## A0A0K8RD43 – Putative ribosomal protein in Ixodes ricinus

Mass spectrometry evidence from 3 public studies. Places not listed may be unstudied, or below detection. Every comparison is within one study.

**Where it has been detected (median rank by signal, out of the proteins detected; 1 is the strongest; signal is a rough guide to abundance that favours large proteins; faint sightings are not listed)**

midgut [no. 380 of 810 (2 studies, 350 to 400)]

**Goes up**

1 day of feeding vs unfed — midgut of adult female Ixodes ricinus ticks — 3.5-fold (n=3)
3 days of feeding vs unfed — midgut of adult female Ixodes ricinus ticks — 4.2-fold (n=3)
11 days after detachment vs unfed — midgut of adult female Ixodes ricinus ticks — 2.3-fold (n=3)